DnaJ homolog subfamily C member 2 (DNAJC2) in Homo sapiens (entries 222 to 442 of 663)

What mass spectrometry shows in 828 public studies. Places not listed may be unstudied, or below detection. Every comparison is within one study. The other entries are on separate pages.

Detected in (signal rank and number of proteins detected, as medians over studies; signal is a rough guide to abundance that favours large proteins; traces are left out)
MEG-01 cells; #2300 of 7300 (2 studies, 1500 to 3100)
pheochromocytoma cells; #1600 of 3600 (1 study)
THP-1 cells; #2000 of 5500 (14 studies, middle half 1700 to 2500)
H441 cells; #2400 of 7700 (2 studies, 2100 to 2600)
iPSC-derived cardiomyocyte differentiation culture; #1800 of 4400 (1 study)
293T cells; #2000 of 5400 (2 studies, 1800 to 2200)
Ishikawa cells; #2200 of 6800 (1 study)
KG-1a cells; #2100 of 6000 (1 study)
AC16 cells; #2200 of 6500 (2 studies, 1900 to 2500)
pericytes (Homo sapiens with Human immunodeficiency virus 1 with Severe acute respiratory syndrome coronavirus 2); #2200 of 6500 (1 study)
MM.1S cells; #2000 of 5600 (8 studies, middle half 1600 to 2300)
NB4 cells; #1900 of 4900 (2 studies, 1500 to 2300)
SaOS-2 cells; #2300 of 7000 (1 study)
tumor pericytes; #2100 of 5600 (1 study)
UPMD2 cells; #1500 of 3200 (1 study)
CD34+ hematopoietic stem/progenitor cells; #2300 of 7000 (1 study)
IMR-32 cells; #1600 of 3200 (1 study)
SQ20B cells; #1600 of 3200 (1 study)
Calu-3 cells (Homo sapiens with Severe acute respiratory syndrome coronavirus 2); #2400 of 7400 (3 studies, 1700 to 3000)
MKN45 cells; #1400 of 2400 (1 study)
JSQ-3 cells; #1600 of 3300 (1 study)
SK-N-BE(2)-C cells; #1900 of 4700 (1 study)
22Rv1 cells; #2100 of 5600 (6 studies, 1300 to 2800)
urothelial cells (Homo sapiens with BK polyomavirus); #2400 of 7500 (1 study)
TIG-3 cells; #2300 of 6700 (1 study)
HFE145 cells; #1400 of 2400 (1 study)
Caki-1 cells; #1600 of 3400 (1 study)
BT40 cells; #1900 of 4600 (1 study)
T cells; #1800 of 4200 (6 studies, 840 to 2500)
OVCAR-3 cells; #2700 of 8700 (2 studies, 2600 to 2700)
iPS cells; #1800 of 3800 (4 studies, 1300 to 1900)
COR-L24 cells; #2600 of 8500 (1 study)
SCC61 cells; #1700 of 3300 (1 study)
glioblastoma cells; #2500 of 7200 (3 studies, 1400 to 3100)
gastric cancer cell lines; #2500 of 7500 (1 study)
tumor; #2300 of 6200 (1 study)
HMC3 cells; #2600 of 8100 (2 studies, 1700 to 3500)
luminal progenitor cells; #2200 of 5800 (1 study)
urothelial cells; #2500 of 7500 (1 study)
SK-MEL-2 cells; #2400 of 6600 (1 study)
MAST109 cells; #2700 of 8700 (1 study)
PANC-1 and stellate cell co-culture; #1400 of 2200 (1 study)
A431 cells; #2300 of 6200 (4 studies, 1600 to 2900)
U251 cells; #2400 of 6600 (2 studies, 2200 to 2600)
NCI-H660 cells; #2900 of 9500 (1 study)
iPSC-derived neurons; #2600 of 7500 (4 studies, 1700 to 5000)
T47D cells; #2200 of 5600 (5 studies, 2000 to 2600)
SCC13 cells; #2000 of 4400 (1 study)
BE(2)-C cells; #2200 of 5400 (2 studies)
SGBS preadipocytes; #1500 of 2600 (1 study)
mobilized peripheral blood CD34+ cells; #2700 of 8300 (1 study)
LOUCY cells; #1800 of 3600 (1 study)
lentoid bodies; #2800 of 8700 (1 study)
UM-UC-3 cells; #2100 of 5200 (1 study)
EA.hy926 cells; #2600 of 7900 (2 studies, 2400 to 2900)
neural stem cells; #2700 of 8400 (2 studies, 2000 to 3400)
skin fibroblasts; #2400 of 6500 (2 studies, 2000 to 2800)
patient-derived tumoroids; #2400 of 6600 (1 study)
GAMG cells; #2500 of 7000 (2 studies)
stem cell-derived islets; #2100 of 4700 (1 study)
prostate cancer organoids; #2500 of 7100 (1 study)
U-87 MG cells; #2700 of 7900 (2 studies, 2300 to 3000)
foreskin fibroblasts; #2600 of 7200 (1 study)
K029A cells; #2500 of 6600 (1 study)
MUTZ-3 cells; #2000 of 4200 (1 study)
HEK293T cells (Homo sapiens with Severe acute respiratory syndrome coronavirus 2); #2200 of 5200 (1 study)
OV231 cells; #2600 of 7200 (1 study)
neuroblastoma cells; #1900 of 3800 (1 study)
colorectal tumor; #2400 of 6100 (3 studies, 1200 to 2700)
hTERT RPE-1 cells; #2700 of 7800 (2 studies, 2000 to 3400)
iPSC-derived cardiac cells; #2500 of 6800 (1 study)
cancer-associated fibroblasts; #2500 of 6700 (2 studies, 1900 to 3100)
HSB-2 cells; #1800 of 3300 (1 study)
pericytes; #2500 of 6500 (1 study)
SK-MEL-147 cells; #2800 of 8000 (1 study)
pancreatic cancer cells; #2500 of 6300 (3 studies, 660 to 3400)
SET-2 cells; #2400 of 5900 (1 study)
iPSC-derived midbrain progenitor cells; #2600 of 6700 (1 study)
OVCAR-8 cells; #2500 of 6300 (2 studies, 2000 to 3000)
VCaP cells; #2500 of 6300 (2 studies, 2400 to 2600)
Mast97 cells; #2900 of 8700 (1 study)
BEAS-2B cells; #2300 of 5200 (2 studies, 1800 to 2700)
iPSC-derived neuronal cells; #2800 of 7600 (1 study)
HD-MB03 cells; #2100 of 4300 (2 studies, 1900 to 2200)
HBEC3-KT cells; #2100 of 4600 (1 study)
QBI-293 cells; #2600 of 7000 (1 study)
A549-ACE2 cells (Homo sapiens with Severe acute respiratory syndrome-related coronavirus); #2400 of 5700 (1 study)
THP-1 macrophages; #2400 of 5500 (5 studies, 1800 to 3000)
aortic endothelial cells; #2900 of 8600 (1 study)
Patu-T cells; #1700 of 2800 (1 study)
Merkel cell carcinoma xenograft tumor (Homo sapiens with Mus musculus); #3300 of 11000 (1 study)
brain endothelial cells; #3000 of 8500 (1 study)
HFFF-TERT fibroblasts; #2700 of 6900 (2 studies, 2500 to 2900)
WM239A cells; #2700 of 7200 (1 study)
JHOC-5 cells; #2700 of 6900 (2 studies, 1900 to 3400)
MDA-MB-231 cells; #2500 of 5800 (20 studies, middle half 2000 to 3000)
ARPE-19 cells; #2900 of 8300 (1 study)
mature monocyte-derived dendritic cells; #2000 of 3800 (1 study)
fibroblasts (Homo sapiens with Murine respirovirus); #2800 of 7300 (1 study)
HPNE cells; #2300 of 4900 (1 study)
ChiPS4 cells; #2000 of 3900 (1 study)
Calu-3 cells; #2800 of 7400 (2 studies)
ALL-SIL cells; #1900 of 3300 (1 study)
HFFF-TERT fibroblasts (Homo sapiens with Vaccinia virus); #2700 of 6900 (2 studies, 2500 to 2900)
bladder cancer cell lines; #2300 of 4900 (1 study)
peripheral blood mononuclear cells; #2500 of 5900 (3 studies, 2500 to 3900)
A549 cells (Homo sapiens with Severe acute respiratory syndrome coronavirus 2); #2100 of 4100 (4 studies, 1400 to 2400)
brain microvascular endothelial cells; #2300 of 4900 (5 studies, 1600 to 2500)
HepG2 cells; #2700 of 7000 (16 studies, middle half 2500 to 3000)
Capan-2 cells; #2300 of 4900 (1 study)
ECRF24 cells; #1900 of 3300 (1 study)
RPTEC/TERT1 cells; #2100 of 4000 (1 study)
renal proximal tubular epithelial cells (Homo sapiens with BK polyomavirus); #2800 of 7500 (1 study)
BJ-5ta cells; #2600 of 6400 (1 study)
renal proximal tubular epithelial cells; #2900 of 7500 (1 study)
pancreatic cancer cell lines; #2000 of 3500 (1 study)
skull; #2400 of 5100 (1 study)
NB1 cells; #3000 of 8300 (2 studies, 2100 to 3900)
KARPAS-45 cells; #1900 of 3400 (1 study)
A549 cells (Homo sapiens with Human adenovirus C serotype 5); #2500 of 5600 (1 study)
ovarian tumor; #2900 of 7300 (3 studies, 2800 to 3000)
CD4+CCR6+ T cells; #2400 of 5000 (1 study)
imBMEP-A cells; #2000 of 3500 (1 study)
MelJuSo cells; #2400 of 5000 (2 studies, 2000 to 2800)
breast; #2600 of 5900 (1 study)
PEO1 cells; #2700 of 6300 (1 study)
colon organoids; #2900 of 7500 (1 study)
LNCaP cells; #2700 of 6300 (5 studies, 2000 to 3200)
leukemic stem/progenitor cells; #3000 of 7800 (1 study)
fibroblasts; #2900 of 7000 (4 studies, 1400 to 3700)
dental pulp stem cells; #2300 of 4400 (1 study)
SF188 cells; #1800 of 2800 (1 study)
endothelial colony forming cells; #3100 of 8300 (1 study)
PC-3 cells; #2700 of 6400 (9 studies, middle half 2700 to 3100)
B cells; #2400 of 4900 (2 studies, 1700 to 3000)
HSMM-C3 cells; #2200 of 4100 (1 study)
mature monocyte-derived dendritic cells (Homo sapiens with human herpesvirus 1); #2100 of 3800 (1 study)
valve interstitial cells; #3000 of 7600 (1 study)
Panc 10.05 cells; #2600 of 5500 (1 study)
urothelial tumoroids; #2100 of 3800 (1 study)
SNU-423 cells; #2800 of 6600 (1 study)
OE19 cells; #2000 of 3200 (1 study)
metastatic pancreatic ductal adenocarcinoma tumor; #2900 of 7000 (1 study)
kidney endothelial cells; #3200 of 8500 (1 study)
iPSC-derived astrocytes (Homo sapiens with JC polyomavirus); #3000 of 7600 (1 study)
pluripotent stem cells; #2600 of 5600 (1 study)
trophoblast stem cells; #2500 of 5200 (2 studies, 2400 to 2700)
A673 cells; #2700 of 5900 (2 studies, 2500 to 2900)
THP-1 cells (Homo sapiens with Mycobacterium marinum); #2000 of 3100 (1 study)
ACH-3P cells; #1800 of 2600 (1 study)
keratinocytes; #2300 of 4300 (3 studies, 1400 to 2500)
lung endothelial cells; #3300 of 8500 (1 study)
Hs 578T cells; #2700 of 5600 (2 studies, 1700 to 3600)
CD4+ T cells; #3100 of 7700 (2 studies, 3000 to 3300)
iPSC-derived retinal pigment epithelium; #3100 of 7600 (1 study)
iPSC-derived neural cells; #3300 of 8300 (1 study)
H226 cells; #2000 of 3100 (1 study)
SK-OV-3 cells; #2400 of 4400 (2 studies, 2200 to 2600)
HUVEC; #3100 of 7500 (4 studies, 2200 to 3500)
placenta barrier model; #3000 of 7000 (1 study)
PNT1A cells; #2600 of 5300 (1 study)
THP-1 cells (Homo sapiens with Semliki Forest virus); #2500 of 4900 (1 study)
Hep3B2.1-7 cells; #2900 of 6600 (1 study)
induced regulatory T cells; #2100 of 3500 (1 study)
SiHa cells (Homo sapiens with Human papillomavirus type 16); #2300 of 3900 (1 study)
SKOV3-IP1 cells; #2900 of 6300 (1 study)
HMEC-1 cells; #2100 of 3300 (1 study)
LPS141 cells; #3000 of 6600 (1 study)
iPSC-derived myoblasts; #2800 of 5700 (1 study)
D283 Med cells; #3600 of 9600 (1 study)
SU.86.86 cells; #3300 of 7900 (1 study)
colon cancer cells; #2900 of 6100 (1 study)
TT cells; #3400 of 8100 (1 study)
activated CD4+ T cells; #2200 of 3400 (1 study)
lung; #3500 of 8800 (3 studies, 3000 to 3800)
memory T cells; #2800 of 5500 (1 study)
SK-HEP-1 cells; #2300 of 3600 (1 study)
NCI-H292 cells; #2900 of 6000 (1 study)
prostate tumor orthograft (Homo sapiens with Mus musculus); #2100 of 3100 (1 study)
NCI-H838 cells; #2100 of 3100 (1 study)
LNCaP AI cells; #3100 of 6700 (1 study)
MDA-MB-231-LM2 cells; #2900 of 5600 (1 study)
EGI-1 cells; #2900 of 5800 (1 study)
451Lu cells; #2400 of 4000 (1 study)
LGG275 astrocytoma cells; #2800 of 5300 (1 study)
iPSC-derived cardiomyocytes; #3000 of 6200 (5 studies, 1500 to 4200)
melanoma; #3300 of 7400 (2 studies, 2600 to 4100)
hematopoietic stem cells; #2300 of 3500 (1 study)
bone marrow plasma cells; #2700 of 4900 (2 studies, 1800 to 3600)
midbrain organoids; #3100 of 6300 (1 study)
cardiac endothelial cells; #3600 of 8400 (1 study)
liver endothelial cells; #3600 of 8400 (1 study)
mesangial cells; #3200 of 6800 (1 study)
UPMM3 cells; #2200 of 3200 (1 study)
vertebra bone marrow; #2900 of 5400 (1 study)
umbilical vein endothelial cells; #3000 of 5900 (2 studies, 2900 to 3200)
CD4+ CAR-T cells; #2800 of 5100 (1 study)
lung microvascular endothelial cells; #2700 of 4600 (1 study)
bronchial epithelial cells; #2900 of 5500 (1 study)
skeletal muscle myotubes; #2300 of 3300 (1 study)
monocyte-derived mature dendritic cells (Homo sapiens with Human alphaherpesvirus 1); #2500 of 3900 (1 study)
Huh7 xenograft tumor (Homo sapiens with Mus musculus); #2700 of 4400 (1 study)
limbal epithelial stem cells; #2600 of 4100 (1 study)
organotypic epidermis; #3300 of 6700 (1 study)
MKL-1 cells (Homo sapiens with Merkel cell polyomavirus); #2500 of 3900 (1 study)
dermal fibroblasts; #3100 of 5800 (5 studies, 2000 to 4300)
blood outgrowth endothelial cells; #3700 of 8300 (1 study)
blastocyst; #3100 of 5800 (1 study)
HFFF-TERT fibroblasts (Homo sapiens with human cytomegalovirus); #3100 of 5800 (1 study)
colon; #3100 of 5600 (2 studies, 2200 to 3900)
fibroblasts (Homo sapiens with Human betaherpesvirus 5); #3400 of 6900 (1 study)
cholangiocytes; #3600 of 7500 (1 study)
WaGa cells (Homo sapiens with Merkel cell polyomavirus); #2600 of 4000 (1 study)
KYSE-270 cells; #3800 of 8300 (1 study)
skin; #3000 of 5200 (3 studies, 2900 to 3400)
T2 cells; #2900 of 4700 (1 study)
A375R cells; #3100 of 5600 (1 study)
iPSC-derived macrophages; #3600 of 7200 (2 studies, 3500 to 3600)
granulosa cells; #3200 of 5700 (1 study)
breast tumor; #3100 of 5400 (2 studies, 2500 to 3700)
iPSC-derived microglia; #3500 of 6700 (2 studies, 2500 to 4400)